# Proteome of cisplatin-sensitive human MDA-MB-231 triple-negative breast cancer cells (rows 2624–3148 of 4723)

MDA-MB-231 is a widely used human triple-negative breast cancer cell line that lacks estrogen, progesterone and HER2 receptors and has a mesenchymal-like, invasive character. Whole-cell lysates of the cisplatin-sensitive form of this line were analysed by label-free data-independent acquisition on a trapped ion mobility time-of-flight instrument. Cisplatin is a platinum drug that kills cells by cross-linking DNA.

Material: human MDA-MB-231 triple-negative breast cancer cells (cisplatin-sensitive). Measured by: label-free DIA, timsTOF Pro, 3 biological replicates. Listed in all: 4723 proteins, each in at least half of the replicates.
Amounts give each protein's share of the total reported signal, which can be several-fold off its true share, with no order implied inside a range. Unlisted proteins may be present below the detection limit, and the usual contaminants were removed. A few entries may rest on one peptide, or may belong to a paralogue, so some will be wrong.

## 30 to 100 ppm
gene	description
AAMP	Angio-associated migratory cell protein
ABHD12	Lysophosphatidylserine lipase ABHD12
ABHD14B	Putative protein-lysine deacylase ABHD14B
ABHD16A	Phosphatidylserine lipase ABHD16A
ACP2	Lysosomal acid phosphatase
ACSBG2	Long-chain-fatty-acid--CoA ligase ACSBG2
ACSL3	Fatty acid CoA ligase Acsl3
ACSL4	Long-chain-fatty-acid--CoA ligase 4
ACTA2	Actin, aortic smooth muscle
ADA	Adenosine deaminase
ADAM17	Disintegrin and metalloproteinase domain-containing protein 17
ADD3	Gamma-adducin
AGAP1	Arf-GAP with GTPase, ANK repeat and PH domain-containing protein 1
AGAP3	Arf-GAP with GTPase, ANK repeat and PH domain-containing protein 3
AKAP8L	A-kinase anchor protein 8-like
ALG5	Dolichyl-phosphate beta-glucosyltransferase
ALKBH3	Alpha-ketoglutarate-dependent dioxygenase alkB homolog 3
AMFR	E3 ubiquitin-protein ligase AMFR
ANAPC1	Anaphase-promoting complex subunit 1
ANO10	Anoctamin-10
AP1S1	AP-1 complex subunit sigma-1A
APMAP	Adipocyte plasma membrane-associated protein
ARFGAP2	ADP-ribosylation factor GTPase-activating protein 2
ARHGEF10L	Rho guanine nucleotide exchange factor 10-like protein
ARMC8	Armadillo repeat-containing protein 8
ASAH1	Acid ceramidase
ASAP1	Arf-GAP with SH3 domain, ANK repeat and PH domain-containing protein 1
ASPSCR1	Tether containing UBX domain for GLUT4
ATG5	Autophagy protein 5
ATP6V1F	V-type proton ATPase subunit F
ATPAF2	ATP synthase mitochondrial F1 complex assembly factor 2
B4GAT1	Beta-1,4-glucuronyltransferase 1
BCCIP	BRCA2 and CDKN1A-interacting protein
BET1	BET1 homolog
BGN	Biglycan
BIRC6	Dual E2 ubiquitin-conjugating enzyme/E3 ubiquitin-protein ligase BIRC6
BLOC1S2	Biogenesis of lysosome-related organelles complex 1 subunit 2
BMP2K	BMP-2-inducible protein kinase
BRD2	Bromodomain-containing protein 2
CA5B	Carbonic anhydrase 5B, mitochondrial
CASP4/CASP5	Caspase-4
CASP6	Caspase-6
CCDC137	Coiled-coil domain-containing protein 137
CCDC22	Coiled-coil domain-containing protein 22
CCS	Copper chaperone for superoxide dismutase
CCZ1B/CCZ1	Vacuolar fusion protein CCZ1 homolog B
CD2AP	CD2-associated protein
CDC42BPB	Serine/threonine-protein kinase MRCK beta
CDK5RAP3	CDK5 regulatory subunit-associated protein 3
CDKN2AIP	CDKN2A-interacting protein
CEP170	Centrosomal protein of 170 kDa
CEP55	Centrosomal protein of 55 kDa
CERS6	Ceramide synthase 6
CHAF1B	Chromatin assembly factor 1 subunit B
CHAMP1	Chromosome alignment-maintaining phosphoprotein 1
CHD1	Chromodomain-helicase-DNA-binding protein 1
CHD8	Chromodomain-helicase-DNA-binding protein 8
CHMP5	Charged multivesicular body protein 5
CKM	Creatine kinase M-type
CKS1B	Cyclin-dependent kinases regulatory subunit 1
CLPTM1L	Lipid scramblase CLPTM1L
CMTR1	Cap-specific mRNA (nucleoside-2'-O-)-methyltransferase 1
CNOT9	CCR4-NOT transcription complex subunit 9
COG4	Conserved oligomeric Golgi complex subunit 4
COL4A2	Collagen alpha-2(IV) chain
COL6A2	Collagen alpha-2(VI) chain
COMMD10	COMM domain-containing protein 10
COMMD3	COMM domain-containing protein 3
COPE	Coatomer subunit epsilon
CPE	Carboxypeptidase E
CWC25	Pre-mRNA-splicing factor CWC25 homolog
CYGB	Cytoglobin
CYP20A1	Cytochrome P450 20A1
DAB2	Disabled homolog 2
DARS2	Aspartate--tRNA ligase, mitochondrial
DCAF7	DDB1- and CUL4-associated factor 7
DCAKD	Dephospho-CoA kinase domain-containing protein
DCUN1D5	DCN1-like protein 5
DDX20	Probable ATP-dependent RNA helicase DDX20
DDX24	ATP-dependent RNA helicase DDX24
DDX51	ATP-dependent RNA helicase DDX51
DEF6	Differentially expressed in FDCP 6 homolog
DHX16	Pre-mRNA-splicing factor ATP-dependent RNA helicase DHX16
DIMT1	Dimethyladenosine transferase
DLG1	Disks large homolog 1
DMPK	Myotonin-protein kinase
DMXL1	DmX-like protein 1
DNAAF10	Dynein axonemal assembly factor 10
DNAAF5	Dynein axonemal assembly factor 5
DNAH9	Dynein axonemal heavy chain 9
DNAJA3	DnaJ homolog subfamily A member 3, mitochondrial
DNAJC10	DnaJ homolog subfamily C member 10
DNAJC19	Mitochondrial import inner membrane translocase subunit TIM14
DNM1	Dynamin-1
DSP	Desmoplakin
DUSP12	Dual specificity protein phosphatase 12
ECHDC1	Ethylmalonyl-CoA decarboxylase
ECM1	Extracellular matrix protein 1
EDC3	Enhancer of mRNA-decapping protein 3
EFEMP1	EGF-containing fibulin-like extracellular matrix protein 1
EMC3	ER membrane protein complex subunit 3
EMC7	Endoplasmic reticulum membrane protein complex subunit 7
EML3	Echinoderm microtubule-associated protein-like 3
ENDOG	Endonuclease G, mitochondrial
EPHB2/EPHA7	Ephrin type-B receptor 2
EPS15L1	Epidermal growth factor receptor substrate 15-like 1
EPS8L2	Epidermal growth factor receptor kinase substrate 8-like protein 2
EXOC3	Exocyst complex component 3
EXOC5	Exocyst complex component 5
EXOSC2	Exosome complex component RRP4
FAM114A2	Protein FAM114A2
FBXO30	F-box only protein 30
FBXO4	F-box only protein 4
FHIP2A	FHF complex subunit HOOK interacting protein 2A
FKBP10	Peptidyl-prolyl cis-trans isomerase FKBP10
FRA10AC1	Protein FRA10AC1
FRG1	Protein FRG1
FRK	Tyrosine-protein kinase FRK
GAK	Cyclin-G-associated kinase
GALK2	N-acetylgalactosamine kinase
GDPD1	Lysophospholipase D GDPD1
GGT3P/GGT2P	Putative glutathione hydrolase 3 proenzyme
GIGYF2	GRB10-interacting GYF protein 2
GINS4	DNA replication complex GINS protein SLD5
GOLGA5	Golgin subfamily A member 5
GOLIM4	Golgi integral membrane protein 4
GOLPH3	Golgi phosphoprotein 3
GOPC	Golgi-associated PDZ and coiled-coil motif-containing protein
GOSR1	Golgi SNAP receptor complex member 1
GOSR2	Golgi SNAP receptor complex member 2
GSK3A	Glycogen synthase kinase-3 alpha
GSPT2	Eukaryotic peptide chain release factor GTP-binding subunit ERF3B
GTF2A1	Transcription initiation factor IIA subunit 1
GTF2B	Transcription initiation factor IIB
GTF2F1	General transcription factor IIF subunit 1
GTF3C4	General transcription factor 3C polypeptide 4
H6PD	GDH/6PGL endoplasmic bifunctional protein
HEXB	Beta-hexosaminidase subunit beta
HGFAC	Hepatocyte growth factor activator serine protease
HMCES	Abasic site processing protein HMCES
HOOK3	Protein Hook homolog 3
HOXB9	Homeobox protein Hox-B9
HS1BP3	HCLS1-binding protein 3
HS2ST1	Heparan sulfate 2-O-sulfotransferase 1
HSPA2	Heat shock-related 70 kDa protein 2
IFT22	Intraflagellar transport protein 22 homolog
ILKAP	Integrin-linked kinase-associated serine/threonine phosphatase 2C
INF2	Inverted formin-2
INTS10	Integrator complex subunit 10
INTS7	Integrator complex subunit 7
IRF2BP2	Interferon regulatory factor 2-binding protein 2
ITGAE	Integrin alpha-E
ITGAV	Integrin alpha-V
ITGB5	Integrin beta-5
JAK1	Tyrosine-protein kinase JAK1
JAKMIP3	Janus kinase and microtubule-interacting protein 3
KANK2	KN motif and ankyrin repeat domain-containing protein 2
KCTD10	BTB/POZ domain-containing adapter for CUL3-mediated RhoA degradation protein 3
KPNA4	Importin subunit alpha-3
LAMA5	Laminin subunit alpha-5
LAMTOR2	Ragulator complex protein LAMTOR2
LARS2	Leucine--tRNA ligase, mitochondrial
LCLAT1	Lysocardiolipin acyltransferase 1
LGMN	Legumain
LLGL1	Lethal(2) giant larvae protein homolog 1
LPL	Lipoprotein lipase
LRP2	Low-density lipoprotein receptor-related protein 2
LRRFIP1	Leucine-rich repeat flightless-interacting protein 1
LSM14B	Protein LSM14 homolog B
LUM	Lumican
LUZP1	Leucine zipper protein 1
LYPLA1	Acyl-protein thioesterase 1
MAD1L1	Mitotic spindle assembly checkpoint protein MAD1
MAN1A2	Mannosyl-oligosaccharide 1,2-alpha-mannosidase IB
MAP2K2	Dual specificity mitogen-activated protein kinase kinase 2
MDN1	Midasin
MECOM	Histone-lysine N-methyltransferase MECOM
MICU1	Calcium uptake protein 1, mitochondrial
MIPEP	Mitochondrial intermediate peptidase
MORC2	ATPase MORC2
MOSPD2	Motile sperm domain-containing protein 2
MOXD1	DBH-like monooxygenase protein 1
MPRIP	Myosin phosphatase Rho-interacting protein
MRE11	Double-strand break repair protein MRE11
MRPL19	Large ribosomal subunit protein bL19m
MRPL38	Large ribosomal subunit protein mL38
MRPL45	Large ribosomal subunit protein mL45
MRPL47	Large ribosomal subunit protein uL29m
MRPL48	Large ribosomal subunit protein mL48
MRPS22	Small ribosomal subunit protein mS22
MSI2	RNA-binding protein Musashi homolog 2
MT-CYB	Cytochrome b
MTMR2	Phosphatidylinositol-3,5-bisphosphate 3-phosphatase MTMR2
MTPN	Myotrophin
MYCBP	c-Myc-binding protein
NAGA	Alpha-N-acetylgalactosaminidase
NAGLU	Alpha-N-acetylglucosaminidase
NBAS	NBAS subunit of NRZ tethering complex
NCBP2	Nuclear cap-binding protein subunit 2
NCOA5	Nuclear receptor coactivator 5
NDRG1	Protein NDRG1
NEK1	Serine/threonine-protein kinase Nek1
NEO1	Neogenin
NFIC	Nuclear factor 1 C-type
NID1	Nidogen-1
NIPBL	Nipped-B-like protein
NISCH	Nischarin
NMT2	Glycylpeptide N-tetradecanoyltransferase 2
NOA1	Nitric oxide-associated protein 1
NOC2L	Nucleolar complex protein 2 homolog
NOL10	Nucleolar protein 10
NRF1	Nuclear respiratory factor 1
NT5C3B	7-methylguanosine phosphate-specific 5'-nucleotidase
NTMT1	N-terminal Xaa-Pro-Lys N-methyltransferase 1
NUDT9	ADP-ribose pyrophosphatase, mitochondrial
NUP37	Nucleoporin Nup37
NUP50	Nuclear pore complex protein Nup50
OPA1	Dynamin-like GTPase OPA1, mitochondrial
OSBPL11	Oxysterol-binding protein-related protein 11
OSBPL9	Oxysterol-binding protein-related protein 9
OTUD4	OTU domain-containing protein 4
P3H1	Prolyl 3-hydroxylase 1
PAK3	Serine/threonine-protein kinase PAK 3
PARVA	Alpha-parvin
PARVB	Beta-parvin
PCYOX1	Prenylcysteine oxidase 1
PDCD4	Programmed cell death protein 4
PDPK1/PDPK2P	3-phosphoinositide-dependent protein kinase 1
PDXP	Chronophin
PELO	Protein pelota homolog
PHACTR1	Phosphatase and actin regulator 1
PHF10	PHD finger protein 10
PHF2	Lysine-specific demethylase PHF2
PHPT1	14 kDa phosphohistidine phosphatase
PI4KA	Phosphatidylinositol 4-kinase alpha
PIGT	GPI-anchor transamidase component PIGT
PIGW	Glucosaminyl-phosphatidylinositol-acyltransferase PIGW
PIP4K2B	Phosphatidylinositol 5-phosphate 4-kinase type-2 beta
PIP4P1	Type 1 phosphatidylinositol 4,5-bisphosphate 4-phosphatase
PIR	Pirin
PKN2	Serine/threonine-protein kinase N2
PLAAT3	Phospholipase A and acyltransferase 3
PLBD2	Putative phospholipase B-like 2
PLCL2	Inactive phospholipase C-like protein 2
PLXNA1	Plexin-A1
PMM1	Phosphomannomutase 1
PNKD	Probable thioesterase PNKD
POLA1	DNA polymerase alpha catalytic subunit
POLR2G	DNA-directed RNA polymerase II subunit RPB7
POLR2K	DNA-directed RNA polymerases I, II, and III subunit RPABC4
POMP	Proteasome maturation protein
PON3	Serum paraoxonase/lactonase 3
PPIG	Peptidyl-prolyl cis-trans isomerase G
PPM1B	Protein phosphatase 1B
PPP1R10	Serine/threonine-protein phosphatase 1 regulatory subunit 10
PPP1R8	Nuclear inhibitor of protein phosphatase 1
PPP2R1B	Serine/threonine-protein phosphatase 2A 65 kDa regulatory subunit A beta isoform
PPP2R5C	Serine/threonine-protein phosphatase 2A 56 kDa regulatory subunit gamma isoform
PPP2R5E	Serine/threonine-protein phosphatase 2A 56 kDa regulatory subunit epsilon isoform
PPP6R1	Serine/threonine-protein phosphatase 6 regulatory subunit 1
PPP6R3	Serine/threonine-protein phosphatase 6 regulatory subunit 3
PRKCI	Protein kinase C iota type
PRMT7	Protein arginine N-methyltransferase 7
PRUNE2	Protein prune homolog 2
PTGR2	Prostaglandin reductase 2
PTGR3	Prostaglandin reductase 3
RAB17	Ras-related protein Rab-17
RAB4A	Ras-related protein Rab-4A
RAB8A	Ras-related protein Rab-8A
RABGEF1	Rab5 GDP/GTP exchange factor
RAE1	mRNA export factor RAE1
RAPH1	Ras-associated and pleckstrin homology domains-containing protein 1
RASA3	Ras GTPase-activating protein 3
RBL1	Retinoblastoma-like protein 1
RBM10	RNA-binding protein 10
RBM19	Probable RNA-binding protein 19
RBM34	RNA-binding protein 34
RCOR1	REST corepressor 1
RDH14	Retinol dehydrogenase 14
REXO4	RNA exonuclease 4
RGPD1/RGPD2	RANBP2-like and GRIP domain-containing protein 1
RHOT2	Mitochondrial Rho GTPase 2
RIC8A	Chaperone Ric-8A
RILPL1	RILP-like protein 1
RIOX2	Ribosomal oxygenase 2
RNF121	E3 ubiquitin ligase RNF121
RNF214	RING finger protein 214
RNMT	mRNA cap guanine-N(7) methyltransferase
RSRC2	Arginine/serine-rich coiled-coil protein 2
S100A16	Protein S100-A16
SAR1B	Small COPII coat GTPase SAR1B
SCAF11	Protein SCAF11
SCN4A/SCN2A	Sodium channel protein type 4 subunit alpha
SCYL2	SCY1-like protein 2
SEC11C	Signal peptidase complex catalytic subunit SEC11C
SEC24A	Protein transport protein Sec24A
SENP3	Sentrin-specific protease 3
SERPINB1	Leukocyte elastase inhibitor
SETD3	Actin-histidine N-methyltransferase
SH3KBP1	SH3 domain-containing kinase-binding protein 1
SHBG	Sex hormone-binding globulin
SHOC2	Leucine-rich repeat protein SHOC-2
SKIC3	Superkiller complex protein 3
SLC35B2	Adenosine 3'-phospho 5'-phosphosulfate transporter 1
SLC4A2	Anion exchange protein 2
SMAD4	Mothers against decapentaplegic homolog 4
SMARCB1	SWI/SNF-related matrix-associated actin-dependent regulator of chromatin subfamily B member 1
SMDT1	Essential MCU regulator, mitochondrial
SMPD4	Sphingomyelin phosphodiesterase 4
SMPDL3B	Acid sphingomyelinase-like phosphodiesterase 3b
SMYD5	Protein-lysine N-trimethyltransferase SMYD5
SNAP29	Synaptosomal-associated protein 29
SNX17	Sorting nexin-17
SP1	Transcription factor Sp1
SPAST	Spastin
SPATS2	Spermatogenesis-associated serine-rich protein 2
SPRYD7	SPRY domain-containing protein 7
SPTLC1	Serine palmitoyltransferase 1
SPTLC2	Serine palmitoyltransferase 2
SRCAP	Helicase SRCAP
SRGAP2	SLIT-ROBO Rho GTPase-activating protein 2
STAG2	Cohesin subunit SA-2
STARD3NL	STARD3 N-terminal-like protein
STAT1	Signal transducer and activator of transcription 1-alpha/beta
STAT6	Signal transducer and activator of transcription 6
STK3	Serine/threonine-protein kinase 3
STK38	Serine/threonine-protein kinase 38
STXBP5	Syntaxin-binding protein 5
SUGP1	SURP and G-patch domain-containing protein 1
SURF6	Surfeit locus protein 6
SYNRG	Synergin gamma
TACC1	Transforming acidic coiled-coil-containing protein 1
TANC1	Protein TANC1
TAOK1	Serine/threonine-protein kinase TAO1
TARS2	Threonine--tRNA ligase, mitochondrial
TBC1D17	TBC1 domain family member 17
TBK1	Serine/threonine-protein kinase TBK1
TBL1XR1	F-box-like/WD repeat-containing protein TBL1XR1
TJAP1	Tight junction-associated protein 1
TLE3	Transducin-like enhancer protein 3
TMEM181	Transmembrane protein 181
TMEM209	Transmembrane protein 209
TMEM65	Transmembrane protein 65
TNFAIP8	Tumor necrosis factor alpha-induced protein 8
TRAPPC6B	Trafficking protein particle complex subunit 6B
TRMT6	tRNA (adenine(58)-N(1))-methyltransferase non-catalytic subunit TRM6
TSR2	Pre-rRNA-processing protein TSR2 homolog
TTN	Titin
TUSC3	Dolichyl-diphosphooligosaccharide--protein glycosyltransferase subunit TUSC3
TUT7	Terminal uridylyltransferase 7
TVP23C/TVP23B	Golgi apparatus membrane protein TVP23 homolog C
UBE2A	Ubiquitin-conjugating enzyme E2 A
UBE2E1	Ubiquitin-conjugating enzyme E2 E1
UBR7	Putative E3 ubiquitin-protein ligase UBR7
UBTD2/UBTD1	Ubiquitin domain-containing protein 2
UCKL1	Uridine-cytidine kinase-like 1
UGT2B17/UGT2B15	UDP-glucuronosyltransferase 2B17
UROD	Uroporphyrinogen decarboxylase
USP48	Ubiquitin carboxyl-terminal hydrolase 48
UTRN	Utrophin
VAC14	Protein VAC14 homolog
VPS16	Vacuolar protein sorting-associated protein 16 homolog
VPS45	Vacuolar protein sorting-associated protein 45
WASHC2A/WASHC2C	WASH complex subunit 2A
WDR7	WD repeat-containing protein 7
WDR91	WD repeat-containing protein 91
WRNIP1	ATPase WRNIP1
WTAP	Pre-mRNA-splicing regulator WTAP
WWP2	NEDD4-like E3 ubiquitin-protein ligase WWP2
XPNPEP3	Xaa-Pro aminopeptidase 3
YAP1	Transcriptional coactivator YAP1
ZFAND6	AN1-type zinc finger protein 6
ZFP91	E3 ubiquitin-protein ligase ZFP91
ZNF512	Zinc finger protein 512
ZNF598	E3 ubiquitin-protein ligase ZNF598

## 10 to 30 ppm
gene	protein_name
AARS2	Alanine--tRNA ligase, mitochondrial
AARSD1	Alanyl-tRNA editing protein Aarsd1
AFDN	Afadin
AGL	Glycogen debranching enzyme
AGPAT2	1-acyl-sn-glycerol-3-phosphate acyltransferase beta
AKAP8	A-kinase anchor protein 8
ALDH4A1	Delta-1-pyrroline-5-carboxylate dehydrogenase, mitochondrial
ALKBH5	RNA demethylase ALKBH5
ANKHD1	Ankyrin repeat and KH domain-containing protein 1
ANKRD46	Ankyrin repeat domain-containing protein 46
ARFGEF2	Brefeldin A-inhibited guanine nucleotide-exchange protein 2
ARMC6	Armadillo repeat-containing protein 6
ATN1	Atrophin-1
ATP5MC2	ATP synthase F(0) complex subunit C2, mitochondrial
ATP6V0A2	V-type proton ATPase 116 kDa subunit a 2
ATPAF1	ATP synthase mitochondrial F1 complex assembly factor 1
ATRX	Transcriptional regulator ATRX
BCKDK	Branched-chain alpha-ketoacid dehydrogenase kinase
BICDL1	BICD family-like cargo adapter 1
BRCC3	Lys-63-specific deubiquitinase BRCC36
BTAF1	TATA-binding protein-associated factor 172
C9orf78	Splicing factor C9orf78
CAMK2G	Calcium/calmodulin-dependent protein kinase type II subunit gamma
CC2D1A	Coiled-coil and C2 domain-containing protein 1A
CDK12	Cyclin-dependent kinase 12
CDK5	Cyclin-dependent kinase 5
CDK6	Cyclin-dependent kinase 6
CHD1L	Chromodomain-helicase-DNA-binding protein 1-like
CHMP3	Charged multivesicular body protein 3
CHMP6	Charged multivesicular body protein 6
CHURC1	Protein Churchill
CIP2A	Protein CIP2A
CLDND1	Claudin domain-containing protein 1
CLP1	Polyribonucleotide 5'-hydroxyl-kinase Clp1
COA7	Cytochrome c oxidase assembly factor 7
COMMD7	COMM domain-containing protein 7
CTR9	RNA polymerase-associated protein CTR9 homolog
CUL2	Cullin-2
CUX1	Homeobox protein cut-like 1
CYTH3	Cytohesin-3
DDI2	Protein DDI1 homolog 2
DMD	Dystrophin
DNAJC5	DnaJ homolog subfamily C member 5
DOK1	Docking protein 1
DPCD	Protein DPCD
DUS3L	tRNA-dihydrouridine(47) synthase [NAD(P)(+)]-like
ECH1	Delta(3,5)-Delta(2,4)-dienoyl-CoA isomerase, mitochondrial
EIF4EBP2	Eukaryotic translation initiation factor 4E-binding protein 2
EXOC2	Exocyst complex component 2
FAM168A	Protein FAM168A
FAM76B	Protein FAM76B
FCHO2	F-BAR domain only protein 2
GATD3	Glutamine amidotransferase-like class 1 domain-containing protein 3, mitochondrial
GCLM	Glutamate--cysteine ligase regulatory subunit
GNPNAT1	Glucosamine 6-phosphate N-acetyltransferase
GPALPP1	GPALPP motifs-containing protein 1
GSTM4	Glutathione S-transferase Mu 4
HDAC2	Histone deacetylase 2
HDGFL2	Hepatoma-derived growth factor-related protein 2
HEATR5A	HEAT repeat-containing protein 5A
HEATR5B	HEAT repeat-containing protein 5B
HIP1R	Huntingtin-interacting protein 1-related protein
HSDL2	Hydroxysteroid dehydrogenase-like protein 2
IARS2	Isoleucine--tRNA ligase, mitochondrial
IER3IP1	Immediate early response 3-interacting protein 1
IFRD2	Interferon-related developmental regulator 2
IKBKG	NF-kappa-B essential modulator
IMPDH1	Inosine-5'-monophosphate dehydrogenase 1
INKA1	PAK4-inhibitor INKA1
INO80B	INO80 complex subunit B
INTS13	Integrator complex subunit 13
INTS2	Integrator complex subunit 2
INTS9	Integrator complex subunit 9
KDSR	3-ketodihydrosphingosine reductase
KEAP1	Kelch-like ECH-associated protein 1
LEMD3	Inner nuclear membrane protein Man1
LTV1	Protein LTV1 homolog
MAGED1	Melanoma-associated antigen D1
MAPRE2	Microtubule-associated protein RP/EB family member 2
MECP2	Methyl-CpG-binding protein 2
METTL16	RNA N(6)-adenosine-methyltransferase METTL16
MRPL16	Large ribosomal subunit protein uL16m
MRPL55	Large ribosomal subunit protein mL55
MTA3	Metastasis-associated protein MTA3
MTR	Methionine synthase
NAB2	NGFI-A-binding protein 2
NCAPG2	Condensin-2 complex subunit G2
NEDD1	Protein NEDD1
NEK9	Serine/threonine-protein kinase Nek9
NELFE	Negative elongation factor E
NOL3	Nucleolar protein 3
OARD1	ADP-ribose glycohydrolase OARD1
ORC4	Origin recognition complex subunit 4
ORC5	Origin recognition complex subunit 5
PANK2	Pantothenate kinase 2, mitochondrial
PARL	Presenilin-associated rhomboid-like protein, mitochondrial
PBXIP1	Pre-B-cell leukemia transcription factor-interacting protein 1
PDS5A	Sister chromatid cohesion protein PDS5 homolog A
PEX3	Peroxisomal biogenesis factor 3
PLCD1	1-phosphatidylinositol 4,5-bisphosphate phosphodiesterase delta-1
POLDIP3	Polymerase delta-interacting protein 3
POLE4	DNA polymerase epsilon subunit 4
PPFIA1	Liprin-alpha-1
PPP1R18	Phostensin
PPP2R5A	Serine/threonine-protein phosphatase 2A 56 kDa regulatory subunit alpha isoform
PPP4R4	Serine/threonine-protein phosphatase 4 regulatory subunit 4
PQBP1	Polyglutamine-binding protein 1
PSEN1/PSEN2	Presenilin-1
PSME3IP1	PSME3-interacting protein
PSME4	Proteasome activator complex subunit 4
PTAR1	Protein prenyltransferase alpha subunit repeat-containing protein 1
PTDSS1	Phosphatidylserine synthase 1
PTPRA	Receptor-type tyrosine-protein phosphatase alpha
RAB40A	Ras-related protein Rab-40A
RCN3	Reticulocalbin-3
RDH10	Retinol dehydrogenase 10
RIOK3	Serine/threonine-protein kinase RIO3
RNF113A	E3 ubiquitin-protein ligase RNF113A
RNF2	E3 ubiquitin-protein ligase RING2
SELENBP1	Methanethiol oxidase
SLBP	Histone RNA hairpin-binding protein
SLC12A7	Solute carrier family 12 member 7
SLC30A1	Proton-coupled zinc antiporter SLC30A1
SLC5A3	Sodium/myo-inositol cotransporter
SMAP	Small acidic protein
SNRNP27	U4/U6.U5 small nuclear ribonucleoprotein 27 kDa protein
SNX15	Sorting nexin-15
SREK1	Splicing regulatory glutamine/lysine-rich protein 1
SRP14	Signal recognition particle 14 kDa protein
SS18	Protein SSXT
SUDS3	Sin3 histone deacetylase corepressor complex component SDS3
TAX1BP1	Tax1-binding protein 1
TENM4	Teneurin-4
THOC6	THO complex subunit 6
TM9SF1	Transmembrane 9 superfamily member 1
TOLLIP	Toll-interacting protein
TOX4	TOX high mobility group box family member 4
TRIM32	E3 ubiquitin-protein ligase TRIM32
TSPY9/TSPY2/TSPY3/…	Testis-specific Y-encoded protein 9
TTC1	Tetratricopeptide repeat protein 1
TUBGCP2	Gamma-tubulin complex component 2
USF1	Upstream stimulatory factor 1
VAMP4	Vesicle-associated membrane protein 4
VHL	von Hippel-Lindau disease tumor suppressor
WDR26	WD repeat-containing protein 26
WDR48	WD repeat-containing protein 48
WFS1	Wolframin
ZC3H11A	Zinc finger CCCH domain-containing protein 11A
ZC3H7B	Zinc finger CCCH domain-containing protein 7B
ZFY/ZFX	Zinc finger Y-chromosomal protein